Proteome of human lung adenocarcinoma tissue (rows 1–238 of 8580)

Tumour tissue from patients with lung adenocarcinoma was analysed by data-independent acquisition mass spectrometry. The patients differed in KRAS status, some carrying KRAS G12 mutations. KRAS mutations are among the most frequent oncogenic drivers in this cancer.

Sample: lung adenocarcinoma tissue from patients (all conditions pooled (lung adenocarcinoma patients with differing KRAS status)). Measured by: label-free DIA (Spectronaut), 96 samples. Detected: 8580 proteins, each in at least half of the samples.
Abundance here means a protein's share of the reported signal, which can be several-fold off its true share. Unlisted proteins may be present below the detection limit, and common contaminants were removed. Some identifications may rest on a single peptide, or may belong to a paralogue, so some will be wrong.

| rank | gene name | accession | description | amount (%) | detected in |
| --- | --- | --- | --- | --- | --- |
| 1 | HBB | P68871 | Hemoglobin subunit beta | 4 | 96/96 |
| 2 | HBA1 | P69905 | Hemoglobin subunit alpha | 3.9 | 96/96 |
| 3 | ACTB | P60709 | Actin, cytoplasmic 1 | 3.2 | 96/96 |
| 4 | H4C1 | P62805 | Histone H4 | 2.3 | 96/96 |
| 5 | H2BC12 | O60814 | Histone H2B type 1-K | 2.1 | 96/96 |
| 6 | VIM | P08670 | Vimentin | 1.9 | 96/96 |
| 7 | ALB | P02768 | Albumin | 1.6 | 96/96 |
| 8 | H3C15 | Q71DI3 | Histone H3.2 | 1.5 | 96/96 |
| 9 | S100A6 | P06703 | Protein S100-A6 | 0.95 | 96/96 |
| 10 | GAPDH | P04406 | Glyceraldehyde-3-phosphate dehydrogenase | 0.8 | 96/96 |
| 11 | DEFA1 | P59665 | Neutrophil defensin 1 | 0.75 | 96/96 |
| 12 | KRT8 | P05787 | Keratin, type II cytoskeletal 8 | 0.63 | 96/96 |
| 13 | TUBA1B | P68363 | Tubulin alpha-1B chain | 0.56 | 96/96 |
| 14 | H1-4 | P10412 | Histone H1.4 | 0.53 | 96/96 |
| 15 | HSPB1 | P04792 | Heat shock protein beta-1 | 0.51 | 96/96 |
| 16 | TPM3 | P06753 | Tropomyosin alpha-3 chain | 0.5 | 96/96 |
| 17 | PRDX1 | Q06830 | Peroxiredoxin-1 | 0.49 | 96/96 |
| 18 | IGKC | P01834 | Immunoglobulin kappa constant | 0.48 | 96/96 |
| 19 | KRT19 | P08727 | Keratin, type I cytoskeletal 19 | 0.41 | 96/96 |
| 20 | RPS27A | P62979 | Ubiquitin-ribosomal protein eS31 fusion protein | 0.4 | 96/96 |
| 21 | ANXA5 | P08758 | Annexin A5 | 0.39 | 96/96 |
| 22 | TUBB4B | P68371 | Tubulin beta-4B chain | 0.32 | 96/96 |
| 23 | MIF | P14174 | Macrophage migration inhibitory factor | 0.32 | 96/96 |
| 24 | EEF1A1 | P68104 | Elongation factor 1-alpha 1 | 0.31 | 96/96 |
| 25 | ATP5F1A | P25705 | ATP synthase F(1) complex subunit alpha, mitochondrial | 0.31 | 96/96 |
| 26 | ATP5F1B | P06576 | ATP synthase F(1) complex subunit beta, mitochondrial | 0.3 | 96/96 |
| 27 | APCS | P02743 | Serum amyloid P-component | 0.3 | 96/96 |
| 28 | HSP90AB1 | P08238 | Heat shock protein HSP 90-beta | 0.28 | 96/96 |
| 29 | CTSD | P07339 | Cathepsin D | 0.27 | 96/96 |
| 30 | ANXA1 | P04083 | Annexin A1 | 0.26 | 96/96 |
| 31 | TGM2 | P21980 | Protein-glutamine gamma-glutamyltransferase 2 | 0.25 | 96/96 |
| 32 | PPIA | P62937 | Peptidyl-prolyl cis-trans isomerase A | 0.23 | 96/96 |
| 33 | ACTBL2 | Q562R1 | Beta-actin-like protein 2 | 0.23 | 96/96 |
| 34 | TAGLN2 | P37802 | Transgelin-2 | 0.22 | 96/96 |
| 35 | NAPSA | O96009 | Napsin-A | 0.22 | 96/96 |
| 36 | PRDX6 | P30041 | Peroxiredoxin-6 | 0.22 | 96/96 |
| 37 | S100A11 | P31949 | Protein S100-A11 | 0.22 | 96/96 |
| 38 | GSTP1 | P09211 | Glutathione S-transferase P | 0.22 | 96/96 |
| 39 | YWHAB | P31946 | 14-3-3 protein beta/alpha | 0.21 | 96/96 |
| 40 | RDX | P35241 | Radixin | 0.21 | 96/96 |
| 41 | ACTA2 | P62736 | Actin, aortic smooth muscle | 0.21 | 96/96 |
| 42 | RACK1 | P63244 | Small ribosomal subunit protein RACK1 | 0.2 | 96/96 |
| 43 | HSP90B1 | P14625 | Endoplasmin | 0.2 | 96/96 |
| 44 | IGHG2 | P01859 | Immunoglobulin heavy constant gamma 2 | 0.2 | 96/96 |
| 45 | SNRPD3 | P62318 | Small nuclear ribonucleoprotein Sm D3 | 0.2 | 96/96 |
| 46 | YWHAZ | P63104 | 14-3-3 protein zeta/delta | 0.19 | 96/96 |
| 47 | TKT | P29401 | Transketolase | 0.19 | 96/96 |
| 48 | IGHA1 | P01876 | Immunoglobulin heavy constant alpha 1 | 0.19 | 96/96 |
| 49 | SLC25A5 | P05141 | ADP/ATP translocase 2 | 0.18 | 96/96 |
| 50 | FTL | P02792 | Ferritin light chain | 0.18 | 96/96 |
| 51 | COL1A2 | P08123 | Collagen alpha-2(I) chain | 0.18 | 96/96 |
| 52 | SPATA5L1 | SPATA5L1 |  | 0.18 | 96/96 |
| 53 | RPL22 | P35268 | Large ribosomal subunit protein eL22 | 0.18 | 96/96 |
| 54 | ENO1 | P06733 | Alpha-enolase | 0.17 | 96/96 |
| 55 | KRT7 | P08729 | Keratin, type II cytoskeletal 7 | 0.17 | 96/96 |
| 56 | TF | P02787 | Serotransferrin | 0.17 | 96/96 |
| 57 | RPS3 | P23396 | Small ribosomal subunit protein uS3 | 0.17 | 96/96 |
| 58 | H2BC26 | Q8N257 | Histone H2B type 3-B | 0.16 | 96/96 |
| 59 | PRDX3 | P30048 | Thioredoxin-dependent peroxide reductase, mitochondrial | 0.16 | 96/96 |
| 60 | ENO2 | P09104 | Gamma-enolase | 0.16 | 96/96 |
| 61 | KRT18 | P05783 | Keratin, type I cytoskeletal 18 | 0.16 | 96/96 |
| 62 | LDHA | P00338 | L-lactate dehydrogenase A chain | 0.16 | 96/96 |
| 63 | RPSA | P08865 | Small ribosomal subunit protein uS2 | 0.16 | 96/96 |
| 64 | FLNA | P21333 | Filamin-A | 0.16 | 96/96 |
| 65 | RPS13 | P62277 | Small ribosomal subunit protein uS15 | 0.16 | 96/96 |
| 66 | RAC1 | P63000 | Ras-related C3 botulinum toxin substrate 1 | 0.16 | 96/96 |
| 67 | SERPINA1 | P01009 | Alpha-1-antitrypsin | 0.16 | 96/96 |
| 68 | LUM | P51884 | Lumican | 0.16 | 96/96 |
| 69 | PKM | P14618 | Pyruvate kinase PKM | 0.15 | 96/96 |
| 70 | CFL1 | P23528 | Cofilin-1 | 0.15 | 96/96 |
| 71 | MYL6B | P14649 | Myosin light chain 6B | 0.15 | 96/96 |
| 72 | MDH2 | P40926 | Malate dehydrogenase, mitochondrial | 0.15 | 96/96 |
| 73 | HSPD1 | P10809 | 60 kDa heat shock protein, mitochondrial | 0.15 | 96/96 |
| 74 | ANXA2 | P07355 | Annexin A2 | 0.15 | 96/96 |
| 75 | HNRNPU | Q00839 | Heterogeneous nuclear ribonucleoprotein U | 0.14 | 96/96 |
| 76 | RPS9 | P46781 | Small ribosomal subunit protein uS4 | 0.14 | 96/96 |
| 77 | ASAH1 | Q13510 | Acid ceramidase | 0.14 | 96/96 |
| 78 | TUBB | P07437 | Tubulin beta chain | 0.14 | 96/96 |
| 79 | LMNA | P02545 | Prelamin-A/C | 0.14 | 96/96 |
| 80 | PFN1 | P07737 | Profilin-1 | 0.13 | 96/96 |
| 81 | PRELP | P51888 | Prolargin | 0.13 | 96/96 |
| 82 | HNRNPA1 | P09651 | Heterogeneous nuclear ribonucleoprotein A1 | 0.13 | 96/96 |
| 83 | VAT1 | Q99536 | Synaptic vesicle membrane protein VAT-1 homolog | 0.13 | 96/96 |
| 84 | HPX | P02790 | Hemopexin | 0.13 | 96/96 |
| 85 | H1-5 | P16401 | Histone H1.5 | 0.13 | 96/96 |
| 86 | PSAP | P07602 | Prosaposin | 0.13 | 96/96 |
| 87 | ADH1B | P00325 | All-trans-retinol dehydrogenase [NAD(+)] ADH1B | 0.13 | 96/96 |
| 88 | COL6A3 | P12111 | Collagen alpha-3(VI) chain | 0.12 | 96/96 |
| 89 | TAGLN3 | Q9UI15 | Transgelin-3 | 0.12 | 96/96 |
| 90 | RPS18 | P62269 | Small ribosomal subunit protein uS13 | 0.12 | 96/96 |
| 91 | AHNAK2 | Q8IVF2 | Protein AHNAK2 | 0.12 | 96/96 |
| 92 | COL6A2 | P12110 | Collagen alpha-2(VI) chain | 0.12 | 96/96 |
| 93 | PHB2 | Q99623 | Prohibitin-2 | 0.12 | 96/96 |
| 94 | MSN | P26038 | Moesin | 0.12 | 96/96 |
| 95 | NME2 | P22392 | Nucleoside diphosphate kinase B | 0.12 | 96/96 |
| 96 | P4HB | P07237 | Protein disulfide-isomerase | 0.11 | 96/96 |
| 97 | PCBP2 | Q15366 | Poly(rC)-binding protein 2 | 0.11 | 96/96 |
| 98 | APOA1 | P02647 | Apolipoprotein A-I | 0.11 | 96/96 |
| 99 | MT-CO2 | P00403 | Cytochrome c oxidase subunit 2 | 0.11 | 96/96 |
| 100 | TAGLN | Q01995 | Transgelin | 0.11 | 96/96 |
| 101 | PGK1 | P00558 | Phosphoglycerate kinase 1 | 0.11 | 96/96 |
| 102 | PRDX5 | P30044 | Peroxiredoxin-5, mitochondrial | 0.11 | 96/96 |
| 103 | HSPA5 | P11021 | Endoplasmic reticulum chaperone BiP | 0.11 | 96/96 |
| 104 | PRDX2 | P32119 | Peroxiredoxin-2 | 0.11 | 96/96 |
| 105 | S100A4 | P26447 | Protein S100-A4 | 0.11 | 96/96 |
| 106 | TPI1 | P60174 | Triosephosphate isomerase | 0.11 | 96/96 |
| 107 | PDIA6 | Q15084 | Protein disulfide-isomerase A6 | 0.11 | 96/96 |
| 108 | VCP | P55072 | Transitional endoplasmic reticulum ATPase | 0.11 | 96/96 |
| 109 | EPHX1 | P07099 | Epoxide hydrolase 1 | 0.1 | 96/96 |
| 110 | RPL13 | P26373 | Large ribosomal subunit protein eL13 | 0.1 | 96/96 |
| 111 | YWHAE | P62258 | 14-3-3 protein epsilon | 0.1 | 96/96 |
| 112 | PPIB | P23284 | Peptidyl-prolyl cis-trans isomerase B | 0.1 | 96/96 |
| 113 | ACTR3 | P61158 | Actin-related protein 3 | 0.1 | 96/96 |
| 114 | HLA-DRB1 | P01911 | HLA class II histocompatibility antigen, DRB1 beta chain | 0.1 | 96/96 |
| 115 | MYL11 | Q96A32 | Myosin regulatory light chain 11 | 0.1 | 79/96 |
| 116 | HSPE1 | P61604 | 10 kDa heat shock protein, mitochondrial | 0.1 | 96/96 |
| 117 | ALDH2 | P05091 | Aldehyde dehydrogenase, mitochondrial | 0.1 | 96/96 |
| 118 | GSN | P06396 | Gelsolin | 0.1 | 96/96 |
| 119 | POLA1 | P09884 | DNA polymerase alpha catalytic subunit | 0.1 | 86/96 |
| 120 | COL1A1 | P02452 | Collagen alpha-1(I) chain | 0.1 | 96/96 |
| 121 | ARHGEF11 | O15085 | Rho guanine nucleotide exchange factor 11 | 0.1 | 96/96 |
| 122 | RPL7A | P62424 | Large ribosomal subunit protein eL8 | 0.099 | 96/96 |
| 123 | HNRNPM | P52272 | Heterogeneous nuclear ribonucleoprotein M | 0.099 | 96/96 |
| 124 | MFAP4 | P55083 | Microfibril-associated glycoprotein 4 | 0.098 | 96/96 |
| 125 | SFTPB | P07988 | Pulmonary surfactant-associated protein B | 0.098 | 96/96 |
| 126 | RPL27A | P46776 | Large ribosomal subunit protein uL15 | 0.097 | 96/96 |
| 127 | CAPG | P40121 | Macrophage-capping protein | 0.097 | 96/96 |
| 128 | TUBB2A | Q13885 | Tubulin beta-2A chain | 0.096 | 96/96 |
| 129 | FAU | P62861 | Ubiquitin-like FUBI-ribosomal protein eS30 fusion protein | 0.094 | 96/96 |
| 130 | LGALS3 | P17931 | Galectin-3 | 0.094 | 96/96 |
| 131 | LAP3 | P28838 | Cytosol aminopeptidase | 0.093 | 96/96 |
| 132 | CYB5A | P00167 | Cytochrome b5 | 0.093 | 96/96 |
| 133 | CA1 | P00915 | Carbonic anhydrase 1 | 0.093 | 96/96 |
| 134 | HNRNPK | P61978 | Heterogeneous nuclear ribonucleoprotein K | 0.093 | 96/96 |
| 135 | ARL6IP5 | O75915 | PRA1 family protein 3 | 0.092 | 96/96 |
| 136 | ETFBKMT | Q8IXQ9 | Electron transfer flavoprotein beta subunit lysine methyltransferase | 0.092 | 73/96 |
| 137 | EEF2 | P13639 | Elongation factor 2 | 0.091 | 96/96 |
| 138 | PCBP1 | Q15365 | Poly(rC)-binding protein 1 | 0.091 | 96/96 |
| 139 | RPS8 | P62241 | Small ribosomal subunit protein eS8 | 0.09 | 96/96 |
| 140 | AOC3 | Q16853 | Amine oxidase [copper-containing] 3 | 0.089 | 96/96 |
| 141 | HADHB | P55084 | Trifunctional enzyme subunit beta, mitochondrial | 0.089 | 96/96 |
| 142 | RPLP0 | P05388 | Large ribosomal subunit protein uL10 | 0.088 | 96/96 |
| 143 | LYZ | P61626 | Lysozyme C | 0.088 | 96/96 |
| 144 | BAZ1A | Q9NRL2 | Bromodomain adjacent to zinc finger domain protein 1A | 0.087 | 93/96 |
| 145 | VTN | P04004 | Vitronectin | 0.087 | 96/96 |
| 146 | RPS20 | P60866 | Small ribosomal subunit protein uS10 | 0.087 | 96/96 |
| 147 | RAN | P62826 | GTP-binding nuclear protein Ran | 0.087 | 96/96 |
| 148 | EIF4A2 | Q14240 | Eukaryotic initiation factor 4A-II | 0.087 | 96/96 |
| 149 | MYL9 | P24844 | Myosin regulatory light polypeptide 9 | 0.086 | 96/96 |
| 150 | H1-0 | P07305 | Histone H1.0 | 0.084 | 96/96 |
| 151 | PDIA3 | P30101 | Protein disulfide-isomerase A3 | 0.083 | 96/96 |
| 152 | EHD2 | Q9NZN4 | EH domain-containing protein 2 | 0.083 | 96/96 |
| 153 | ALDOA | P04075 | Fructose-bisphosphate aldolase A | 0.082 | 96/96 |
| 154 | UBA1 | P22314 | Ubiquitin-like modifier-activating enzyme 1 | 0.081 | 96/96 |
| 155 | RPS15A | P62244 | Small ribosomal subunit protein uS8 | 0.081 | 96/96 |
| 156 | HNRNPH1 | P31943 | Heterogeneous nuclear ribonucleoprotein H | 0.08 | 96/96 |
| 157 | HSP90AA1 | P07900 | Heat shock protein HSP 90-alpha | 0.08 | 96/96 |
| 158 | LCP1 | P13796 | Plastin-2 | 0.08 | 96/96 |
| 159 | AGR2 | O95994 | Anterior gradient protein 2 homolog | 0.079 | 96/96 |
| 160 | TALDO1 | P37837 | Transaldolase | 0.079 | 96/96 |
| 161 | RPL4 | P36578 | Large ribosomal subunit protein uL4 | 0.078 | 96/96 |
| 162 | RPN1 | P04843 | Dolichyl-diphosphooligosaccharide--protein glycosyltransferase subunit 1 | 0.078 | 96/96 |
| 163 | ARHGDIB | P52566 | Rho GDP-dissociation inhibitor 2 | 0.078 | 96/96 |
| 164 | HNRNPA2B1 | P22626 | Heterogeneous nuclear ribonucleoproteins A2/B1 | 0.076 | 96/96 |
| 165 | SERPINB1 | P30740 | Leukocyte elastase inhibitor | 0.076 | 96/96 |
| 166 | RPS2 | P15880 | Small ribosomal subunit protein uS5 | 0.076 | 96/96 |
| 167 | GLUD1 | P00367 | Glutamate dehydrogenase 1, mitochondrial | 0.076 | 96/96 |
| 168 | BGN | P21810 | Biglycan | 0.075 | 96/96 |
| 169 | GNB1 | P62873 | Guanine nucleotide-binding protein G(I)/G(S)/G(T) subunit beta-1 | 0.075 | 96/96 |
| 170 | SFPQ | P23246 | Splicing factor, proline- and glutamine-rich | 0.075 | 96/96 |
| 171 | CLTC | Q00610 | Clathrin heavy chain 1 | 0.075 | 96/96 |
| 172 | RPS16 | P62249 | Small ribosomal subunit protein uS9 | 0.074 | 96/96 |
| 173 | HNRNPA3 | P51991 | Heterogeneous nuclear ribonucleoprotein A3 | 0.074 | 96/96 |
| 174 | LAMP2 | P13473 | Lysosome-associated membrane glycoprotein 2 | 0.074 | 96/96 |
| 175 | XRCC6 | P12956 | X-ray repair cross-complementing protein 6 | 0.074 | 96/96 |
| 176 | RPS14 | P62263 | Small ribosomal subunit protein uS11 | 0.073 | 96/96 |
| 177 | CTSB | P07858 | Cathepsin B | 0.073 | 96/96 |
| 178 | ORM1 | P02763 | Alpha-1-acid glycoprotein 1 | 0.073 | 96/96 |
| 179 | DDX39B | Q13838 | Spliceosome RNA helicase DDX39B | 0.073 | 96/96 |
| 180 | FTH1 | P02794 | Ferritin heavy chain | 0.073 | 96/96 |
| 181 | PTGES3 | Q15185 | Prostaglandin E synthase 3 | 0.073 | 96/96 |
| 182 | HSPA8 | P11142 | Heat shock cognate 71 kDa protein | 0.073 | 96/96 |
| 183 | OGN | P20774 | Mimecan | 0.072 | 96/96 |
| 184 | CS | O75390 | Citrate synthase, mitochondrial | 0.072 | 96/96 |
| 185 | RAP1B | P61224 | Ras-related protein Rap-1b | 0.072 | 96/96 |
| 186 | RPS28 | P62857 | Small ribosomal subunit protein eS28 | 0.071 | 96/96 |
| 187 | GOT2 | P00505 | Aspartate aminotransferase, mitochondrial | 0.071 | 96/96 |
| 188 | S100A9 | P06702 | Protein S100-A9 | 0.07 | 96/96 |
| 189 | PEBP1 | P30086 | Phosphatidylethanolamine-binding protein 1 | 0.07 | 96/96 |
| 190 | SOD2 | P04179 | Superoxide dismutase [Mn], mitochondrial | 0.07 | 96/96 |
| 191 | TPM2 | P07951 | Tropomyosin beta chain | 0.07 | 96/96 |
| 192 | CAPN2 | P17655 | Calpain-2 catalytic subunit | 0.07 | 96/96 |
| 193 | CCT8 | P50990 | T-complex protein 1 subunit theta | 0.07 | 96/96 |
| 194 | MYH10 | P35580 | Myosin-10 | 0.069 | 96/96 |
| 195 | VDAC1 | P21796 | Non-selective voltage-gated ion channel VDAC1 | 0.069 | 96/96 |
| 196 | RPL23 | P62829 | Large ribosomal subunit protein uL14 | 0.069 | 96/96 |
| 197 | EEF1D | P29692 | Elongation factor 1-delta | 0.069 | 96/96 |
| 198 | RPS19 | P39019 | Small ribosomal subunit protein eS19 | 0.068 | 96/96 |
| 199 | CANX | P27824 | Calnexin | 0.068 | 96/96 |
| 200 | DPYSL2 | Q16555 | Dihydropyrimidinase-related protein 2 | 0.068 | 96/96 |
| 201 | MYL6 | P60660 | Myosin light polypeptide 6 | 0.068 | 96/96 |
| 202 | IQGAP1 | P46940 | Ras GTPase-activating-like protein IQGAP1 | 0.068 | 96/96 |
| 203 | RAB11B | Q15907 | Ras-related protein Rab-11B | 0.068 | 96/96 |
| 204 | ACTN1 | P12814 | Alpha-actinin-1 | 0.067 | 96/96 |
| 205 | C3 | P01024 | Complement C3 | 0.067 | 96/96 |
| 206 | RPL12 | P30050 | Large ribosomal subunit protein uL11 | 0.067 | 96/96 |
| 207 | RPL27 | P61353 | Large ribosomal subunit protein eL27 | 0.067 | 96/96 |
| 208 | SETSIP | P0DME0 | Protein SETSIP | 0.066 | 96/96 |
| 209 | TYMP | P19971 | Thymidine phosphorylase | 0.066 | 96/96 |
| 210 | RAB17 | Q9H0T7 | Ras-related protein Rab-17 | 0.066 | 96/96 |
| 211 | BLVRB | P30043 | Flavin reductase (NADPH) | 0.066 | 96/96 |
| 212 | SRSF3 | P84103 | Serine/arginine-rich splicing factor 3 | 0.066 | 96/96 |
| 213 | CAT | P04040 | Catalase | 0.066 | 96/96 |
| 214 | CALR | P27797 | Calreticulin | 0.065 | 96/96 |
| 215 | RPL11 | P62913 | Large ribosomal subunit protein uL5 | 0.065 | 96/96 |
| 216 | EZR | P15311 | Ezrin | 0.065 | 96/96 |
| 217 | RPS25 | P62851 | Small ribosomal subunit protein eS25 | 0.065 | 96/96 |
| 218 | SERPINH1 | P50454 | Serpin H1 | 0.065 | 96/96 |
| 219 | CCT3 | P49368 | T-complex protein 1 subunit gamma | 0.065 | 96/96 |
| 220 | MVP | Q14764 | Major vault protein | 0.064 | 96/96 |
| 221 | LGALS1 | P09382 | Galectin-1 | 0.064 | 96/96 |
| 222 | RPL14 | P50914 | Large ribosomal subunit protein eL14 | 0.064 | 96/96 |
| 223 | ACTG1 | P63261 | Actin, cytoplasmic 2 | 0.063 | 95/96 |
| 224 | RAB7A | P51149 | Ras-related protein Rab-7a | 0.063 | 96/96 |
| 225 | SLC25A24 | Q6NUK1 | Mitochondrial adenyl nucleotide antiporter SLC25A24 | 0.062 | 96/96 |
| 226 | RPS4X | P62701 | Small ribosomal subunit protein eS4, X isoform | 0.062 | 96/96 |
| 227 | HP | P00738 | Haptoglobin | 0.062 | 96/96 |
| 228 | PARK7 | Q99497 | Parkinson disease protein 7 | 0.061 | 96/96 |
| 229 | LTF | P02788 | Lactotransferrin | 0.061 | 96/96 |
| 230 | PGRMC1 | O00264 | Membrane-associated progesterone receptor component 1 | 0.06 | 96/96 |
| 231 | RPS3A | P61247 | Small ribosomal subunit protein eS1 | 0.06 | 96/96 |
| 232 | ECH1 | Q13011 | Delta(3,5)-Delta(2,4)-dienoyl-CoA isomerase, mitochondrial | 0.059 | 96/96 |
| 233 | MPO | P05164 | Myeloperoxidase | 0.059 | 96/96 |
| 234 | RAB5A | P20339 | Ras-related protein Rab-5A | 0.059 | 96/96 |
| 235 | RPS11 | P62280 | Small ribosomal subunit protein uS17 | 0.059 | 96/96 |
| 236 | S100A10 | P60903 | Protein S100-A10 | 0.058 | 96/96 |
| 237 | HSPA9 | P38646 | Stress-70 protein, mitochondrial | 0.058 | 96/96 |
| 238 | MYH1 | P12882 | Myosin-1 | 0.058 | 96/96 |

Blood components rank high, including hemoglobin chains, albumin, serum amyloid P component and immunoglobulins, so part of the list reflects blood and plasma in the tissue. The neutrophil defensin DEFA1 points to infiltrating immune cells. Lung epithelial markers such as napsin-A and keratins 8 and 19 are also among the abundant proteins.